**Arabidopsis thaliana Alpha-glucan phosphorylase 1 (PHS1)**

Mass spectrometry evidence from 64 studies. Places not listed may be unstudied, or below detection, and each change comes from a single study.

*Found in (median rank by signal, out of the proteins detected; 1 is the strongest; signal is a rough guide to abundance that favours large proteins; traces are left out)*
leaf epidermis: no. 110 of 3700 (1 study)
leaf epidermis (Arabidopsis thaliana with Fusarium graminearum): no. 140 of 3600 (1 study)
rosette: no. 360 of 2500 (5 studies, 220 to 1000)
whole plant: no. 540 of 4600 (5 studies, 360 to 980)
leaf: no. 410 of 2500 (15 studies, middle half 270 to 600)
cell suspension culture: no. 580 of 4800 (1 study)
shoot: no. 570 of 4400 (5 studies, 350 to 1100)
seedling: no. 680 of 3800 (18 studies, middle half 380 to 940)
seed: no. 1500 of 7800 (1 study)
seedling (Arabidopsis thaliana with Actinacidiphila cocklensis): no. 890 of 2400 (1 study)
mature pollen: no. 1100 of 3700 (1 study)
seedling (Arabidopsis thaliana with Actinacidiphila bryophytorum): no. 940 of 2400 (1 study)
root: no. 1800 of 5700 (4 studies, 450 to 2500)
dry seed: no. 1300 of 2800 (1 study)
cultured cells: no. 1500 of 3500 (3 studies, 580 to 2900)

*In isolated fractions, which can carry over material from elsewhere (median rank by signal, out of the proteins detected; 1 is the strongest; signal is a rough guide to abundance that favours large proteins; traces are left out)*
leaf, chloroplasts: no. 79 of 1400 (1 study)
leaf, ammonium sulfate fraction: no. 90 of 1300 (1 study)
cotyledon, soluble fraction: no. 140 of 1800 (1 study)
leaf, apoplastic fluid: no. 230 of 1300 (1 study)
hypocotyl, cytosol: no. 440 of 2900 (1 study)
leaf, cell wall: no. 520 of 2300 (1 study)
cell suspension culture, soluble fraction: no. 1100 of 6000 (1 study)
seed, monosomes: no. 1800 of 6300 (1 study)

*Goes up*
roots of 11-day-old Arabidopsis thaliana seedlings; 10 mM KNO3 vs 1 mM KNO3, in anac mutant: 1.8× (n=3)
Arabidopsis thaliana cell suspension cultures; light-grown vs dark-grown: 1.8× (n=4)

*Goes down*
rosette leaves of Arabidopsis thaliana Col-0 plants; combined high light and chilling stress (72 h) vs control conditions, in Col-0: 1.6× (n=3)
seeds of Arabidopsis thaliana accession Cvi-0; imbibed (48 h) vs after-ripened seeds, monosomal fraction: 1.9× (n=3)
seeds of Arabidopsis thaliana accession Cvi-0 vs seeds of Arabidopsis thaliana accession Col-0; Cvi-0 vs Col-0, imbibed seeds, monosomal fraction: 2.4× (n=3)
seedlings of Arabidopsis thaliana Col-0; gun1-101 clpc1 double mutant (20 days) vs wild type (11 days): 1.6× (n=3)
6-day-old Arabidopsis thaliana Col-0 seedlings; lincomycin vs untreated, in Col-0: 2.6× (n=3)
6-day-old Arabidopsis thaliana gun1-102 mutant seedlings; lincomycin vs untreated, in gun1-102 mutant: 2.2× (n=3)
whole Arabidopsis thaliana plants; var1-1 mutant vs wild type, under cold stress at 12 °C: 3.8× (n=3)
Arabidopsis thaliana plants; nitrogen starvation vs control with nitrogen, in atg5 knockout: 1.7× (n=4)
Arabidopsis thaliana plants; nitrogen starvation vs control with nitrogen, in atg7 knockout: 1.8× (n=4)
Arabidopsis thaliana plants; nitrogen starvation vs control with nitrogen, in atg8 nine-gene mutant: 1.7× (n=4)

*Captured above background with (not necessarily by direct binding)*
GFP-trap pull-downs from rosette leaves of Arabidopsis thaliana 6 h after Pf0-1 avrRps4 infiltration; YFP-PAD4 pull-down vs YFP alone: 3.7× (n=4)
GFP-trap pull-downs from rosette leaves of Arabidopsis thaliana 6 h after Pf0-1 avrRps4 infiltration; SAG101-YFP pull-down vs YFP alone: 3.4× (n=4)
anti-GFP pull-downs from three-week-old Arabidopsis thaliana plants; SWP73A-YFP pull-down vs YFP-only control: 7.3× (n=6)
anti-GFP pull-downs from three-week-old Arabidopsis thaliana plants; SWP73B-YFP pull-down vs YFP-only control: 7.8× (n=6)
streptavidin pull-downs of biotinylated proteins from Arabidopsis thaliana seedlings; Turbo-FMT pull-down vs Turbo-YFP pull-down: 13× (n=3)